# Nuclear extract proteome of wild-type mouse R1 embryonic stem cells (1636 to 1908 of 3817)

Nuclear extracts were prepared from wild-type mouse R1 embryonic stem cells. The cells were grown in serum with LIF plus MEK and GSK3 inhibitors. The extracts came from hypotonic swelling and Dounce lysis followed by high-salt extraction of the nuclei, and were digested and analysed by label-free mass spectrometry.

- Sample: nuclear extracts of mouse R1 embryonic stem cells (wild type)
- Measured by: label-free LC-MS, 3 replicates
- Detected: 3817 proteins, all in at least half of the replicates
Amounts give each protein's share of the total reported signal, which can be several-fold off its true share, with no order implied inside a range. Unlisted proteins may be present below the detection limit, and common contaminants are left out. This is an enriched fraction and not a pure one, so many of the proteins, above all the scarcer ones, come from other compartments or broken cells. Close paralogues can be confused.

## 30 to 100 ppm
Gene name,Name,Usual location
Abt1,Activator of basal transcription 1,nucleus and nucleolus
Acot9/Acot10,"Acyl-coenzyme A thioesterase 9, mitochondrial",mitochondrion
Actr1a,Alpha-centractin,cytoplasm and cytoskeleton
Agfg1,Arf-GAP domain and FG repeat-containing protein 1,nucleus and cytoplasmic vesicle
Ak4,"Adenylate kinase 4, mitochondrial",mitochondrion
Akap12,A-kinase anchor protein 12,cytoplasm and cytoskeleton
Alkbh5,RNA demethylase ALKBH5,nucleus
Anp32a,Acidic leucine-rich nuclear phosphoprotein 32 family member A,nucleus and cytoplasm
Arhgap5,Rho GTPase-activating protein 5,cytoplasm and cell membrane
Arhgdia,Rho GDP-dissociation inhibitor 1,cytoplasm
Arid3a,AT-rich interactive domain-containing protein 3A,nucleus and cytoplasm
Arl8b,ADP-ribosylation factor-like protein 8B,late endosome membrane and lysosome
Arvcf,Splicing regulator ARVCF,cell junction and adherens junction
Asah1,Acid ceramidase,lysosome and secreted
Atf7ip,Activating transcription factor 7-interacting protein 1,nucleus
Atxn10,Ataxin-10,cytoplasm and perinuclear region
Baiap2,BAR/IMD domain-containing adapter protein 2,cytoplasm and membrane
Basp1,Brain acid soluble protein 1,cell membrane and cell projection
Baz2b,Bromodomain adjacent to zinc finger domain protein 2B,nucleus
Bbx,HMG box transcription factor BBX,nucleus
Bckdha,"2-oxoisovalerate dehydrogenase subunit alpha, mitochondrial",mitochondrion
Bckdhb,"2-oxoisovalerate dehydrogenase subunit beta, mitochondrial",mitochondrion
Bop1,Ribosome biogenesis protein BOP1,nucleus and nucleolus
Brms1,Breast cancer metastasis-suppressor 1 homolog,nucleus and cytoplasm
Btf3,Transcription factor BTF3,
Bzw2,eIF5-mimic protein 1,cytoplasm
Cactin,Splicing factor Cactin,nucleus and cytoplasm
Casp8ap2,CASP8-associated protein 2,cytoplasm and nucleus
Cc2d1a,Coiled-coil and C2 domain-containing protein 1A,cytoplasm and nucleus
Ccdc47,PAT complex subunit CCDC47,endoplasmic reticulum and rough endoplasmic reticulum membrane
Ccnh,Cyclin-H,nucleus
Ccnl1,Cyclin-L1,nucleus and nucleoplasm
Ccnt2,Cyclin-T2,cytoplasm and perinuclear region
Cd81,CD81 antigen,cell membrane and basolateral cell membrane
Cdk7,Cyclin-dependent kinase 7,nucleus and cytoplasm
Chchd2,Coiled-coil-helix-coiled-coil-helix domain-containing protein 2,nucleus and mitochondrion
Chchd4,Mitochondrial intermembrane space import and assembly protein 40,mitochondrion
Chd9,Chromodomain-helicase-DNA-binding protein 9,cytoplasm and nucleus
Chmp4c,Charged multivesicular body protein 4c,cytoplasm and cytosol
Ckb,Creatine kinase B-type,cytoplasm and cytosol
Clasp2,CLIP-associating protein 2,cytoplasm and cytoskeleton
Clp1,Polyribonucleotide 5'-hydroxyl-kinase Clp1,nucleus
Clptm1,Putative lipid scramblase CLPTM1,membrane
Clta,Clathrin light chain A,cytoplasmic vesicle membrane and membrane
Coa3,"Cytochrome c oxidase assembly factor 3 homolog, mitochondrial",mitochondrion
Col18a1,Collagen alpha-1(XVIII) chain,secreted and extracellular space
Copb1,Coatomer subunit beta,cytoplasm and Golgi
Copb2,Coatomer subunit beta',cytoplasm and cytosol
Cops4,COP9 signalosome complex subunit 4,cytoplasm and nucleus
Cox5b,"Cytochrome c oxidase subunit 5B, mitochondrial",mitochondrion
Cox6b1,Cytochrome c oxidase subunit 6B1,mitochondrion
Cox6c,Cytochrome c oxidase subunit 6C,mitochondrion
Crtap,Cartilage-associated protein,secreted and extracellular space
Cttn,Src substrate cortactin,cytoplasm and cytoskeleton
Cwf19l1,CWF19-like protein 1,
Cyb5b,Cytochrome b5 type B,mitochondrion
Cyp51a1,Lanosterol 14-alpha demethylase,endoplasmic reticulum and microsome membrane
Dctn1,Dynactin subunit 1,cytoplasm and cytoskeleton
Dhx35,Probable ATP-dependent RNA helicase DHX35,
Dna2,DNA replication ATP-dependent helicase/nuclease DNA2,nucleus and mitochondrion
Dnajc13,DnaJ heat shock protein family (Hsp40) member C13,
Dnajc17,DnaJ homolog subfamily C member 17,cytoplasm and nucleus
Dnajc19,Mitochondrial import inner membrane translocase subunit TIM14,mitochondrion
Dnajc7,DnaJ homolog subfamily C member 7,cytoplasm and nucleus
Dnajc9,DnaJ homolog subfamily C member 9,nucleus and cytoplasm
Dr1,Protein Dr1,nucleus
Drg1,Developmentally-regulated GTP-binding protein 1,nucleus and cytoplasm
Dus3l,tRNA-dihydrouridine(47) synthase [NAD(P)(+)]-like,
Dync1i2,Cytoplasmic dynein 1 intermediate chain 2,cytoplasm and cytoskeleton
Dynlrb1,Dynein light chain roadblock-type 1,cytoplasm and cytoskeleton
Eif3b,Eukaryotic translation initiation factor 3 subunit B,cytoplasm and stress granule
Eif3c,Eukaryotic translation initiation factor 3 subunit C,cytoplasm
Eif3e,Eukaryotic translation initiation factor 3 subunit E,cytoplasm and nucleus
Eif3l,Eukaryotic translation initiation factor 3 subunit L,cytoplasm
Eif4b,Eukaryotic translation initiation factor 4B,
Eif4h,Eukaryotic translation initiation factor 4H,cytoplasm and perinuclear region
Eloa,Elongin-A,nucleus
Elp1,Elongator complex protein 1,cytoplasm and nucleus
Emc1,ER membrane protein complex subunit 1,endoplasmic reticulum
Epc1,Enhancer of polycomb homolog 1,nucleus and cytoplasm
Epc2,Enhancer of polycomb homolog 2,nucleus
Eps15l1,Epidermal growth factor receptor substrate 15-like 1,cell membrane and nucleus
Ercc2,General transcription and DNA repair factor IIH helicase subunit XPD,nucleus and cytoplasm
Exoc2,Exocyst complex component 2,midbody and midbody ring
Exoc3,Exocyst complex component 3,cytoplasm and perinuclear region
Fam136a,Protein FAM136A,
Fam162a,Protein FAM162A,mitochondrion
Fam76b,Protein FAM76B,nucleus
Fdft1,Squalene synthase,endoplasmic reticulum
Fh,"Fumarate hydratase, mitochondrial",mitochondrion and cytoplasm
Fsd1,Fibronectin type III and SPRY domain-containing protein 1,cytoplasm and cytoskeleton
Ganab,Neutral alpha-glucosidase AB,endoplasmic reticulum and Golgi
Gna11,Guanine nucleotide-binding protein subunit alpha-11,cell membrane and cytoplasm
Gna13,Guanine nucleotide-binding protein subunit alpha-13,membrane and melanosome
Gnb2,Guanine nucleotide-binding protein G(I)/G(S)/G(T) subunit beta-2,cytoplasm and perinuclear region
Gpatch1,G patch domain-containing protein 1,
Gpatch8,G patch domain-containing protein 8,
Gpc4,Glypican-4,cell membrane and secreted
Gtf2ird1,General transcription factor II-I repeat domain-containing protein 1,nucleus
Hdac3,Histone deacetylase 3,nucleus and chromosome
Hexb,Beta-hexosaminidase subunit beta,lysosome and cytoplasmic vesicle
Hjurp,Holliday junction recognition protein,nucleus and nucleolus
Hmgxb4,High mobility group protein 2-like 1,
Hmox2,Heme oxygenase 2,microsome membrane and endoplasmic reticulum
Icam1,Intercellular adhesion molecule 1,membrane
Igf2bp3,Insulin-like growth factor 2 mRNA-binding protein 3,nucleus and cytoplasm
Imp4,U3 small nucleolar ribonucleoprotein protein IMP4,nucleus and nucleolus
Ing3,Inhibitor of growth protein 3,nucleus
Ino80b,INO80 complex subunit B,nucleus and nucleolus
Ino80c,INO80 complex subunit C,nucleus
Ints15,Integrator complex subunit 15,nucleus and chromosome
Iqgap3,IQ motif containing GTPase activating protein 3,
Itch,E3 ubiquitin-protein ligase Itchy,cell membrane and cytoplasm
Jpt2,Jupiter microtubule associated homolog 2,cytoplasm and nucleus
Kat5,Histone acetyltransferase KAT5,nucleus and chromosome
Kdm2a,Lysine-specific demethylase 2A,nucleus and nucleoplasm
Kin,DNA/RNA-binding protein KIN17,nucleus and cytoplasm
L1Md-Tf29,LINE-1 retrotransposable element ORF1 protein,
Lefty2/Lefty1,Left-right determination factor 2,secreted
Lin54,Protein lin-54 homolog,nucleus
Lin7c,Protein lin-7 homolog C,cell membrane and basolateral cell membrane
Lsg1,Large subunit GTPase 1 homolog,cytoplasm and endoplasmic reticulum
Lsm7,U6 snRNA-associated Sm-like protein LSm7,nucleus
Map1b,Microtubule-associated protein 1B,cytoplasm and cytoskeleton
Mapk1,Mitogen-activated protein kinase 1,cytoplasm and cytoskeleton
Mcm3ap,Germinal-center associated nuclear protein,cytoplasm and nucleus
Mcts2,Malignant T-cell-amplified sequence 2,cytoplasm
Med1,Mediator of RNA polymerase II transcription subunit 1,nucleus
Med24,Mediator of RNA polymerase II transcription subunit 24,nucleus
Med25,Mediator of RNA polymerase II transcription subunit 25,nucleus
Mesd,LRP chaperone MESD,endoplasmic reticulum
Metap1,Methionine aminopeptidase 1,cytoplasm
Mettl3,N(6)-adenosine-methyltransferase catalytic subunit METTL3,nucleus and cytoplasm
Mlec,Malectin,endoplasmic reticulum
Mnat1,CDK-activating kinase assembly factor MAT1,nucleus
Mphosph6,M-phase phosphoprotein 6,nucleus and nucleolus
Mrgbp,MRG/MORF4L-binding protein,nucleus
Mrpl13,Large ribosomal subunit protein uL13m,mitochondrion
Mrpl37,Large ribosomal subunit protein mL37,mitochondrion
Mrps35,Small ribosomal subunit protein mS35,mitochondrion
Mrps5,Small ribosomal subunit protein uS5m,mitochondrion
Mrps7,Small ribosomal subunit protein uS7m,mitochondrion
Msh3,DNA mismatch repair protein Msh3,
Myo1b,Unconventional myosin-Ib,
Naa15,"N-alpha-acetyltransferase 15, NatA auxiliary subunit",cytoplasm and nucleus
Nabp1,SOSS complex subunit B2,nucleus
Nap1l1,Nucleosome assembly protein 1-like 1,nucleus and cytoplasm
Napa,Alpha-soluble NSF attachment protein,cell membrane
Ndc80,Kinetochore protein NDC80 homolog,nucleus and chromosome
Ndufa13,NADH dehydrogenase [ubiquinone] 1 alpha subcomplex subunit 13,mitochondrion and nucleus
Ndufs3,"NADH dehydrogenase [ubiquinone] iron-sulfur protein 3, mitochondrial",mitochondrion
Npat,Protein NPAT,nucleus
Nsa2,Ribosome biogenesis protein NSA2 homolog,nucleus and nucleolus
Nucks1,Nuclear ubiquitous casein and cyclin-dependent kinase substrate 1,nucleus and chromosome
Nuf2,Kinetochore protein Nuf2,nucleus and chromosome
Pafah1b1,Platelet-activating factor acetylhydrolase IB subunit beta,cytoplasm and cytoskeleton
Pakap,PALM2-AKAP2 fusion protein,apical cell membrane
Pam16,Mitochondrial import inner membrane translocase subunit TIM16,mitochondrion
Papolg,Poly(A) polymerase gamma,nucleus
Parp2,Poly [ADP-ribose] polymerase 2,nucleus and chromosome
Pcnt,Pericentrin,cytoplasm and cytoskeleton
Phf12,PHD finger protein 12,nucleus
Phf21a,PHD finger protein 21A,nucleus
Pip4k2b,Phosphatidylinositol 5-phosphate 4-kinase type-2 beta,endoplasmic reticulum and cell membrane
Pkn2,Serine/threonine-protein kinase N2,cytoplasm and nucleus
Plxna1,Plexin-A1,cell membrane
Pmpcb,Mitochondrial-processing peptidase subunit beta,mitochondrion
Pnisr,Arginine/serine-rich protein PNISR,nucleus
Pno1,RNA-binding protein PNO1,nucleus and nucleolus
Pold1,DNA polymerase delta catalytic subunit,nucleus
Pold2,DNA polymerase delta subunit 2,nucleus
Pole2,DNA polymerase epsilon subunit 2,nucleus
Polr1f,DNA-directed RNA polymerase I subunit RPA43,nucleus and nucleolus
Polr2d,DNA-directed RNA polymerase II subunit RPB4,nucleus
Polr2j,DNA-directed RNA polymerase II subunit RPB11,nucleus
Pop4,Ribonuclease P protein subunit p29,nucleus and nucleolus
Por,NADPH--cytochrome P450 reductase,endoplasmic reticulum
Pot1,Protection of telomeres protein 1,nucleus and chromosome
Pou2f1,"POU domain, class 2, transcription factor 1",nucleus
Ppan,Suppressor of SWI4 1 homolog,nucleus and nucleolus
Pphln1,Periphilin-1,nucleus and cytoplasm
Ppp2r1b,Serine/threonine-protein phosphatase 2A 65 kDa regulatory subunit A beta isoform,
Ppp2r5c,Serine/threonine-protein phosphatase 2A 56 kDa regulatory subunit gamma isoform,nucleus and chromosome
Prdx3,"Thioredoxin-dependent peroxide reductase, mitochondrial",mitochondrion and cytoplasm
Prdx4,Peroxiredoxin-4,cytoplasm and endoplasmic reticulum
Prim1,DNA primase small subunit,
Prim2,DNA primase large subunit,
Prkrip1,PRKR-interacting protein 1,nucleus and nucleolus
Ptbp2,Polypyrimidine tract-binding protein 2,nucleus
Ptk7,Inactive tyrosine-protein kinase 7,membrane and cell junction
Purb,Transcriptional regulator protein Pur-beta,nucleus
Pycr1,"Pyrroline-5-carboxylate reductase 1, mitochondrial",mitochondrion
Q5XFZ0,UPF0711 protein C18orf21 homolog,
Rab10,Ras-related protein Rab-10,cytoplasmic vesicle membrane and Golgi
Rab1b,Ras-related protein Rab-1B,cytoplasm and membrane
Rab2a,Ras-related protein Rab-2A,endoplasmic reticulum and melanosome
Rad51ap1,RAD51-associated protein 1,chromosome and nucleus
Rbis,Ribosomal biogenesis factor,nucleus and nucleolus
Rbm38/Rbm24,RNA-binding protein 38,cytoplasm and cytosol
Rbx1,E3 ubiquitin-protein ligase RBX1,cytoplasm and nucleus
Rcor1,REST corepressor 1,nucleus
Reep4,Receptor expression-enhancing protein 4,endoplasmic reticulum
Rhot1,Mitochondrial Rho GTPase 1,mitochondrion
Rnaseh2c,Ribonuclease H2 subunit C,nucleus
Rngtt,mRNA-capping enzyme,nucleus
Rnpc3,RNA-binding region-containing protein 3,nucleus
Rpl7l1,Large ribosomal subunit protein uL30-like 1,
Rpp25,Ribonuclease P protein subunit p25,nucleus and nucleolus
Rpp38,Ribonuclease P protein subunit p38,nucleus and nucleolus
Rreb1,Ras-responsive element-binding protein 1,nucleus
Rtf1,RNA polymerase-associated protein RTF1 homolog,nucleus and nucleoplasm
Scfd1,Sec1 family domain-containing protein 1,cytoplasm and endoplasmic reticulum
Sdad1,Protein SDA1 homolog,nucleus and nucleolus
Sdhd,"Succinate dehydrogenase [ubiquinone] cytochrome b small subunit, mitochondrial",mitochondrion
Sec24b,"SEC24 homolog B, COPII coat complex component",
Serf2,Small EDRK-rich factor 2,
Setd5,Histone-lysine N-methyltransferase SETD5,nucleus and chromosome
Setdb1,Histone-lysine N-methyltransferase SETDB1,nucleus and chromosome
Sgf29,SAGA-associated factor 29,nucleus
Slc25a11,Mitochondrial 2-oxoglutarate/malate carrier protein,mitochondrion
Slc25a20,Mitochondrial carnitine/acylcarnitine carrier protein,mitochondrion
Slc7a5,Large neutral amino acids transporter small subunit 1,apical cell membrane and cell membrane
Slu7,Pre-mRNA-splicing factor SLU7,nucleus and cytoplasm
Smarcc2,SWI/SNF complex subunit SMARCC2,nucleus
Snap23,Synaptosomal-associated protein 23,cell membrane and synapse
Snip1,Smad nuclear-interacting protein 1,nucleus
Sntb2,Beta-2-syntrophin,membrane and cytoplasmic vesicle
Sp3,Transcription factor Sp3,nucleus and pml body
Spin1,Spindlin-1,nucleus and cytoplasm
Spryd4,SPRY domain-containing protein 4,
Srsf4,Serine/arginine-rich splicing factor 4,nucleus
Ssr1,Translocon-associated protein subunit alpha,endoplasmic reticulum
St13,Hsc70-interacting protein,cytoplasm
Taf3,Transcription initiation factor TFIID subunit 3,nucleus
Taf7,Transcription initiation factor TFIID subunit 7,nucleus
Tars1,"Threonine--tRNA ligase 1, cytoplasmic",cytoplasm
Tbl1xr1,F-box-like/WD repeat-containing protein TBL1XR1,nucleus
Tfeb,Transcription factor EB,nucleus and cytoplasm
Tgif1,Homeobox protein TGIF1,nucleus
Tlk2,Serine/threonine-protein kinase tousled-like 2,nucleus and nucleoplasm
Tomm22,Mitochondrial import receptor subunit TOM22 homolog,mitochondrion
Tomm40,Mitochondrial import receptor subunit TOM40 homolog,mitochondrion
Tpi1,Triosephosphate isomerase,cytoplasm
Tsfm,"Elongation factor Ts, mitochondrial",mitochondrion
Ttk,Dual specificity protein kinase TTK,
Ubap2l,Ubiquitin-associated protein 2-like,nucleus and chromosome
Ube2l3,Ubiquitin-conjugating enzyme E2 L3,nucleus and cytoplasm
Ube2v1,Ubiquitin-conjugating enzyme E2 variant 1,nucleus
Uqcrfs1,"Cytochrome b-c1 complex subunit Rieske, mitochondrial",mitochondrion
Use1,Vesicle transport protein USE1,endoplasmic reticulum
Uso1,General vesicular transport factor p115,cytoplasm and cytosol
Vapb,Vesicle-associated membrane protein-associated protein B,endoplasmic reticulum
Vars1,Valine--tRNA ligase,
Wbp4,WW domain-binding protein 4,nucleus
Wdr1,WD repeat-containing protein 1,cytoplasm and cytoskeleton
Wdr46,WD repeat-containing protein 46,nucleus and nucleolus
Wdr70,WD repeat-containing protein 70,
Wwp2,NEDD4-like E3 ubiquitin-protein ligase WWP2,nucleus
Yap1,Transcriptional coactivator YAP1,cytoplasm and nucleus
Ybx3,Y-box-binding protein 3,cytoplasm and nucleus
Ythdc1,YTH domain-containing protein 1,nucleus
Ythdf2,YTH domain-containing family protein 2,cytoplasm and cytosol
Ywhab,14-3-3 protein beta/alpha,cytoplasm and melanosome
Zbtb2,Zinc finger and BTB domain containing 2,
Zfp960,cDNA sequence BC018101,
Zmat2,Zinc finger matrin-type protein 2,nucleus
Znf24,Zinc finger protein 24,nucleus
Znf318,Zinc finger protein 318,nucleus
Znf532,Zinc finger protein 532,nucleus
Znf593,Zinc finger protein 593,nucleus and nucleolus
Znf609,Zinc finger protein 609,nucleus
Znf654,Zinc finger protein 654,nucleus
Znf710,Zinc finger protein 710,nucleus